**Protein content of exosomes released by wild-type human HEK293T cells (rows 1–175 of 2105)**

Exosomes were isolated from the culture medium of unmodified HEK293T cells and their proteins profiled by label-free mass spectrometry. Exosomes are small extracellular vesicles formed in endosomes and released when multivesicular bodies fuse with the plasma membrane. These vesicles were the control for exosomes engineered to carry the T cell co-stimulatory ligand OX40L.

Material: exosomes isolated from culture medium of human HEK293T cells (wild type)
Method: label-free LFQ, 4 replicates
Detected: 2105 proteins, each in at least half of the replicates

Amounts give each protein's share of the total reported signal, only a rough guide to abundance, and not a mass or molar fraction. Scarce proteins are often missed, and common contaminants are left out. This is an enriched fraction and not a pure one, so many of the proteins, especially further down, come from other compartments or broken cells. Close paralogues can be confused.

| Symbol | Protein id | Protein name | Abundance (%) | Annotated in |
| --- | --- | --- | --- | --- |
| VCAN | P13611 | Versican core protein | 3.6 | secreted and extracellular space |
| ACTG1 | P63261 | Actin, cytoplasmic 2 | 3.5 | cytoplasm and cytoskeleton |
| LGALS3BP | Q08380 | Galectin-3-binding protein | 3.1 | secreted and extracellular space |
| SDCBP | O00560 | Syntenin-1 | 2.9 | cell junction and focal adhesion |
| CD81 | P60033 | CD81 antigen | 2.4 | cell membrane and basolateral cell membrane |
| PDCD6IP | Q8WUM4 | Programmed cell death 6-interacting protein | 2.3 | cytoplasm and cytosol |
| PTGFRN | Q9P2B2 | Prostaglandin F2 receptor negative regulator | 2 | endoplasmic reticulum and Golgi |
| HSPA1B/HSPA1A | P0DMV9 | Heat shock 70 kDa protein 1B | 2 | cytoplasm and cytoskeleton |
| IGSF8 | Q969P0 | Immunoglobulin superfamily member 8 | 1.8 | cell membrane |
| HSPA8 | P11142 | Heat shock cognate 71 kDa protein | 1.6 | cytoplasm and melanosome |
| CLTC | Q00610 | Clathrin heavy chain 1 | 1.5 | cytoplasmic vesicle membrane and membrane |
| FASN | P49327 | Fatty acid synthase | 1.4 | cytoplasm and melanosome |
| H4C1 | P62805 | Histone H4 | 1.3 | nucleus and chromosome |
| RPL4 | P36578 | Large ribosomal subunit protein uL4 | 1.1 | cytoplasm |
| RPS8 | P62241 | Small ribosomal subunit protein eS8 | 0.99 | cytoplasm and membrane |
| TUBB4B | P68371 | Tubulin beta-4B chain | 0.97 | cytoplasm and cytoskeleton |
| PRKDC | P78527 | DNA-dependent protein kinase catalytic subunit | 0.95 | nucleus and nucleolus |
| TUBA1B | P68363 | Tubulin alpha-1B chain | 0.89 | cytoplasm and cytoskeleton |
| RPL3 | P39023 | Large ribosomal subunit protein uL3 | 0.88 | nucleus and nucleolus |
| H2AC14/H2AC12/H2AC11/… | Q99878 | Histone H2A type 1-J | 0.87 | nucleus and chromosome |
| H2BC21 | Q16778 | Histone H2B type 2-E | 0.85 | nucleus and chromosome |
| VCP | P55072 | Transitional endoplasmic reticulum ATPase | 0.8 | cytoplasm and cytosol |
| PKM | P14618 | Pyruvate kinase PKM | 0.7 | cytoplasm and nucleus |
| DYNC1H1 | Q14204 | Cytoplasmic dynein 1 heavy chain 1 | 0.61 | cytoplasm and cytoskeleton |
| RPS3A | P61247 | Small ribosomal subunit protein eS1 | 0.61 | cytoplasm and nucleus |
| H1-2 | P16403 | Histone H1.2 | 0.6 | nucleus and chromosome |
| RPL7 | P18124 | Large ribosomal subunit protein uL30 | 0.6 | cytoplasm |
| MFGE8 | Q08431 | Lactadherin | 0.59 | membrane and secreted |
| FN1 | P02751 | Fibronectin | 0.58 | secreted and extracellular space |
| PARP1 | P09874 | Poly [ADP-ribose] polymerase 1 | 0.58 | chromosome and nucleus |
| LAMC1 | P11047 | Laminin subunit gamma-1 | 0.58 | secreted and extracellular space |
| RPS27A | P62979 | Ubiquitin-ribosomal protein eS31 fusion protein | 0.56 | cytoplasm and nucleus |
| H3C15/H3C1/H3-4 | Q71DI3 | Histone H3.2 | 0.53 | nucleus and chromosome |
| MDK | P21741 | Midkine | 0.52 | secreted |
| RPS4X | P62701 | Small ribosomal subunit protein eS4, X isoform | 0.52 | cytoplasm and nucleus |
| CAD | P27708 | Multifunctional protein CAD | 0.51 | cytoplasm and nucleus |
| EEF1A1/EEF1A1P5 | P68104 | Elongation factor 1-alpha 1 | 0.5 | cytoplasm and nucleus |
| GAPDH | P04406 | Glyceraldehyde-3-phosphate dehydrogenase | 0.49 | cytoplasm and cytosol |
| ATP1A1 | P05023 | Sodium/potassium-transporting ATPase subunit alpha-1 | 0.49 | cell membrane and basolateral cell membrane |
| RPL7A | P62424 | Large ribosomal subunit protein eL8 | 0.49 | cytoplasm |
| RPS6 | P62753 | Small ribosomal subunit protein eS6 | 0.45 | cytoplasm and nucleus |
| SLC3A2 | P08195 | Amino acid transporter heavy chain SLC3A2 | 0.45 | apical cell membrane and cell membrane |
| HSP90AA1 | P07900 | Heat shock protein HSP 90-alpha | 0.45 | nucleus and cytoplasm |
| NID1 | P14543 | Nidogen-1 | 0.44 | secreted and extracellular space |
| RPS2 | P15880 | Small ribosomal subunit protein uS5 | 0.42 | cytoplasm and nucleus |
| RPS9 | P46781 | Small ribosomal subunit protein uS4 | 0.42 | cytoplasm and nucleus |
| RPL18 | Q07020 | Large ribosomal subunit protein eL18 | 0.41 | cytoplasm and cytosol |
| TSPAN6 | O43657 | Tetraspanin-6 | 0.4 | membrane |
| RPS11 | P62280 | Small ribosomal subunit protein uS17 | 0.38 | cytoplasm and nucleus |
| RPL13 | P26373 | Large ribosomal subunit protein eL13 | 0.36 | cytoplasm |
| FBLN1 | P23142 | Fibulin-1 | 0.36 | secreted and extracellular space |
| BSG | P35613 | Basigin | 0.36 | melanosome and cell membrane |
| RPL6 | Q02878 | Large ribosomal subunit protein eL6 | 0.35 | cytoplasm and cytosol |
| ACLY | P53396 | ATP-citrate synthase | 0.34 | cytoplasm and cytosol |
| AGRN | O00468 | Agrin | 0.33 | secreted and extracellular space |
| HNRNPC | P07910 | Heterogeneous nuclear ribonucleoproteins C1/C2 | 0.32 | nucleus |
| RPL8 | P62917 | Large ribosomal subunit protein uL2 | 0.31 | cytoplasm |
| PSMA6 | P60900 | Proteasome subunit alpha type-6 | 0.3 | cytoplasm and nucleus |
| RPL15 | P61313 | Large ribosomal subunit protein eL15 | 0.3 | cytoplasm |
| CD9 | P21926 | CD9 antigen | 0.29 | cell membrane and membrane |
| TUBB | P07437 | Tubulin beta chain | 0.29 | cytoplasm and cytoskeleton |
| ADAM10 | O14672 | Disintegrin and metalloproteinase domain-containing protein 10 | 0.29 | cell membrane and Golgi |
| ALDOA | P04075 | Fructose-bisphosphate aldolase A | 0.29 | cytoplasm and myofibril |
| LAMB1 | P07942 | Laminin subunit beta-1 | 0.28 | secreted and extracellular space |
| ENO1 | P06733 | Alpha-enolase | 0.28 | cytoplasm and cell membrane |
| RPL10A | P62906 | Large ribosomal subunit protein uL1 | 0.28 | cytoplasm |
| RPL10 | P27635 | Large ribosomal subunit protein uL16 | 0.27 | cytoplasm |
| ITGB1 | P05556 | Integrin beta-1 | 0.27 | cell membrane and cell projection |
| RPL14 | P50914 | Large ribosomal subunit protein eL14 | 0.26 | cytoplasm |
| BANF1 | O75531 | Barrier-to-autointegration factor | 0.26 | nucleus and chromosome |
| DNAJA1 | P31689 | DnaJ homolog subfamily A member 1 | 0.26 | membrane and cytoplasm |
| EEF2 | P13639 | Elongation factor 2 | 0.26 | cytoplasm and nucleus |
| RPS3 | P23396 | Small ribosomal subunit protein uS3 | 0.26 | cytoplasm and nucleus |
| RPS16 | P62249 | Small ribosomal subunit protein uS9 | 0.25 | cytoplasm and nucleus |
| LAMA4 | Q16363 | Laminin subunit alpha-4 | 0.25 | secreted and extracellular space |
| PSMA1 | P25786 | Proteasome subunit alpha type-1 | 0.25 | cytoplasm and nucleus |
| RPL13A | P40429 | Large ribosomal subunit protein uL13 | 0.24 | cytoplasm |
| IGF2R | P11717 | Cation-independent mannose-6-phosphate receptor | 0.24 | Golgi and endosome membrane |
| RPL17 | P18621 | Large ribosomal subunit protein uL22 | 0.23 | cytoplasm |
| RPSA | P08865 | Small ribosomal subunit protein uS2 | 0.23 | cell membrane and cytoplasm |
| ANXA6 | P08133 | Annexin A6 | 0.23 | cytoplasm and melanosome |
| XRCC5 | P13010 | X-ray repair cross-complementing protein 5 | 0.22 | nucleus and nucleolus |
| PSMA5 | P28066 | Proteasome subunit alpha type-5 | 0.22 | cytoplasm and nucleus |
| LAMA5 | O15230 | Laminin subunit alpha-5 | 0.22 | secreted and extracellular space |
| HSP90AB1 | P08238 | Heat shock protein HSP 90-beta | 0.22 | cytoplasm and melanosome |
| PSMA7 | O14818 | Proteasome subunit alpha type-7 | 0.21 | cytoplasm and nucleus |
| EPRS1 | P07814 | Bifunctional glutamate/proline--tRNA ligase | 0.21 | cytoplasm and cytosol |
| RPL18A | Q02543 | Large ribosomal subunit protein eL20 | 0.21 | cytoplasm |
| PPIA | P62937 | Peptidyl-prolyl cis-trans isomerase A | 0.21 | cytoplasm and secreted |
| JCHAIN | P01591 | Immunoglobulin J chain | 0.21 | secreted |
| YWHAE | P62258 | 14-3-3 protein epsilon | 0.21 | nucleus and cytoplasm |
| RPL35A | P18077 | Large ribosomal subunit protein eL33 | 0.2 | cytoplasm |
| RPL29 | P47914 | Large ribosomal subunit protein eL29 | 0.2 | cytoplasm |
| LAMA1 | P25391 | Laminin subunit alpha-1 | 0.2 | secreted and extracellular space |
| COL18A1 | P39060 | Collagen alpha-1(XVIII) chain | 0.19 | secreted and extracellular space |
| DIP2B | Q9P265 | Disco-interacting protein 2 homolog B | 0.19 | cell projection and dendrite |
| IST1 | P53990 | IST1 homolog | 0.19 | cytoplasmic vesicle and cytoplasm |
| RPL5 | P46777 | Large ribosomal subunit protein uL18 | 0.19 | cytoplasm and nucleus |
| RACK1 | P63244 | Small ribosomal subunit protein RACK1 | 0.19 | cell membrane and cytoplasm |
| GANAB | Q14697 | Neutral alpha-glucosidase AB | 0.18 | endoplasmic reticulum and Golgi |
| VPS4A | Q9UN37 | Vacuolar protein sorting-associated protein 4A | 0.18 | late endosome membrane and midbody |
| RPL28 | P46779 | Large ribosomal subunit protein eL28 | 0.18 | cytoplasm |
| LRP1 | Q07954 | Prolow-density lipoprotein receptor-related protein 1 | 0.18 | cell membrane and membrane |
| GNB1 | P62873 | Guanine nucleotide-binding protein G(I)/G(S)/G(T) subunit beta-1 | 0.17 |  |
| DHX9 | Q08211 | ATP-dependent RNA helicase A | 0.17 | nucleus and nucleoplasm |
| VPS28 | Q9UK41 | Vacuolar protein sorting-associated protein 28 homolog | 0.17 | cell membrane and late endosome membrane |
| UBA1 | P22314 | Ubiquitin-like modifier-activating enzyme 1 | 0.17 | cytoplasm and mitochondrion |
| ACTA1/ACTC1/ACTA2/… | P68133 | Actin, alpha skeletal muscle | 0.17 | cytoplasm and cytoskeleton |
| SLC1A5 | Q15758 | Neutral amino acid transporter B(0) | 0.17 | cell membrane and melanosome |
| RPLP0 | P05388 | Large ribosomal subunit protein uL10 | 0.17 | nucleus and cytoplasm |
| RPL19 | P84098 | Large ribosomal subunit protein eL19 | 0.16 | cytoplasm |
| PSMA3 | P25788 | Proteasome subunit alpha type-3 | 0.16 | cytoplasm and nucleus |
| XRCC6 | P12956 | X-ray repair cross-complementing protein 6 | 0.16 | nucleus and chromosome |
| SLC16A1 | P53985 | Monocarboxylate transporter 1 | 0.15 | cell membrane and basolateral cell membrane |
| MAP4K4 | A0A0D9SEY1 | non-specific serine/threonine protein kinase | 0.15 |  |
| MSN | P26038 | Moesin | 0.15 | cell membrane and cytoplasm |
| PSMB1 | P20618 | Proteasome subunit beta type-1 | 0.15 | cytoplasm and nucleus |
| COPA | P53621 | Coatomer subunit alpha | 0.15 | cytoplasm and Golgi |
| LAMB2 | P55268 | Laminin subunit beta-2 | 0.15 | secreted and extracellular space |
| SCAMP3 | O14828 | Secretory carrier-associated membrane protein 3 | 0.15 | membrane |
| MTHFD1 | P11586 | C-1-tetrahydrofolate synthase, cytoplasmic | 0.14 | cytoplasm |
| RPS18 | P62269 | Small ribosomal subunit protein uS13 | 0.14 | cytoplasm |
| RPL27 | P61353 | Large ribosomal subunit protein eL27 | 0.14 | cytoplasm and cytosol |
| MYH9 | P35579 | Myosin-9 | 0.14 | cytoplasm and cytoskeleton |
| RAP1B/RAP1BL | P61224 | Ras-related protein Rap-1b | 0.14 | cell membrane and cytoplasm |
| DSG2 | Q14126 | Desmoglein-2 | 0.14 | cell membrane and cell junction |
| RHOA | P61586 | Transforming protein RhoA | 0.14 | cell membrane and cytoplasm |
| RPL21 | P46778 | Large ribosomal subunit protein eL21 | 0.14 | cytoplasm and cytosol |
| ILF3 | Q12906 | Interleukin enhancer-binding factor 3 | 0.13 | nucleus and nucleolus |
| RPS13 | P62277 | Small ribosomal subunit protein uS15 | 0.13 | cytoplasm and nucleus |
| MARCKSL1 | P49006 | MARCKS-related protein | 0.13 | cytoplasm and cytoskeleton |
| RPS26/RPS26P11 | P62854 | Small ribosomal subunit protein eS26 | 0.13 | cytoplasm and cytosol |
| CD2AP | Q9Y5K6 | CD2-associated protein | 0.13 | cytoplasm and cytoskeleton |
| RPL26 | P61254 | Large ribosomal subunit protein uL24 | 0.13 | cytoplasm |
| PSMB5 | P28074 | Proteasome subunit beta type-5 | 0.13 | cytoplasm and nucleus |
| PSMB6 | P28072 | Proteasome subunit beta type-6 | 0.13 | cytoplasm and nucleus |
| CFL1 | P23528 | Cofilin-1 | 0.13 | nucleus and cytoplasm |
| EMILIN2 | Q9BXX0 | EMILIN-2 | 0.13 | secreted and extracellular space |
| TFRC | P02786 | Transferrin receptor protein 1 | 0.13 | cell membrane and melanosome |
| GNAI2 | P04899 | Guanine nucleotide-binding protein G(i) subunit alpha-2 | 0.13 | cytoplasm and cytoskeleton |
| TSG101 | Q99816 | Tumor susceptibility gene 101 protein | 0.13 | cytoplasm and early endosome membrane |
| PSMA2 | P25787 | Proteasome subunit alpha type-2 | 0.13 | cytoplasm and nucleus |
| ANXA11 | P50995 | Annexin A11 | 0.13 | cytoplasm and melanosome |
| EIF3A | Q14152 | Eukaryotic translation initiation factor 3 subunit A | 0.12 | cytoplasm |
| CEP55 | Q53EZ4 | Centrosomal protein of 55 kDa | 0.12 | cytoplasm and cytoskeleton |
| FAU | P62861 | Ubiquitin-like FUBI-ribosomal protein eS30 fusion protein | 0.12 | cytoplasm and nucleus |
| CCT3 | P49368 | T-complex protein 1 subunit gamma | 0.12 | cytoplasm |
| LDHB | P07195 | L-lactate dehydrogenase B chain | 0.12 | cytoplasm and mitochondrion |
| PSMC4 | P43686 | 26S proteasome regulatory subunit 6B | 0.12 | cytoplasm and nucleus |
| H1-4 | P10412 | Histone H1.4 | 0.12 | nucleus and chromosome |
| RPL27A | P46776 | Large ribosomal subunit protein uL15 | 0.12 | cytoplasm |
| CKB | P12277 | Creatine kinase B-type | 0.12 | cytoplasm and cytosol |
| IARS1 | P41252 | Isoleucine--tRNA ligase, cytoplasmic | 0.12 | cytoplasm and cytosol |
| RUVBL1 | Q9Y265 | RuvB-like 1 | 0.12 | nucleus and nucleoplasm |
| PSMC2 | P35998 | 26S proteasome regulatory subunit 7 | 0.12 | cytoplasm |
| RPL34 | P49207 | Large ribosomal subunit protein eL34 | 0.12 | cytoplasm and cytosol |
| CHMP5 | Q9NZZ3 | Charged multivesicular body protein 5 | 0.12 | cytoplasm and cytosol |
| PSMA4 | P25789 | Proteasome subunit alpha type-4 | 0.12 | cytoplasm and nucleus |
| SLIT2 | O94813 | Slit homolog 2 protein | 0.12 | secreted |
| EEF1G | P26641 | Elongation factor 1-gamma | 0.12 |  |
| RAC1/RAC2 | P63000 | Ras-related C3 botulinum toxin substrate 1 | 0.11 | cell membrane and melanosome |
| RAN | P62826 | GTP-binding nuclear protein Ran | 0.11 | nucleus and cytoplasm |
| HNRNPU | Q00839 | Heterogeneous nuclear ribonucleoprotein U | 0.11 | nucleus and chromosome |
| CLTA | P09496 | Clathrin light chain A | 0.11 | cytoplasmic vesicle membrane and membrane |
| EPB41L2 | O43491 | Band 4.1-like protein 2 | 0.11 | cytoplasm and cytoskeleton |
| RPS23 | P62266 | Small ribosomal subunit protein uS12 | 0.11 | cytoplasm and cytosol |
| NID2 | Q14112 | Nidogen-2 | 0.11 | secreted and extracellular space |
| CCT2 | P78371 | T-complex protein 1 subunit beta | 0.11 | cytoplasm |
| PSMB2 | P49721 | Proteasome subunit beta type-2 | 0.11 | cytoplasm and nucleus |
| FLOT2 | Q14254 | Flotillin-2 | 0.11 | cell membrane and membrane |
| FLOT1 | O75955 | Flotillin-1 | 0.11 | cell membrane and endosome |
| TCP1 | P17987 | T-complex protein 1 subunit alpha | 0.1 | cytoplasm and cytosol |
| MARCKS | P29966 | Myristoylated alanine-rich C-kinase substrate | 0.1 | cell membrane and cytoplasm |
| PSMB7 | Q99436 | Proteasome subunit beta type-7 | 0.1 | cytoplasm and nucleus |
| NCL | P19338 | Nucleolin | 0.1 | nucleus and nucleolus |

Well-known exosome markers rank high, including syntenin-1 (SDCBP), ALIX (PDCD6IP), the tetraspanins CD81 and TSPAN6, PTGFRN, IGSF8 and lactadherin. Secreted matrix proteins such as versican, fibronectin, laminin gamma-1, nidogen-1 and fibulin-1, along with histones and ribosomal proteins, are also prominent and likely co-isolate with the vesicles rather than reside inside them.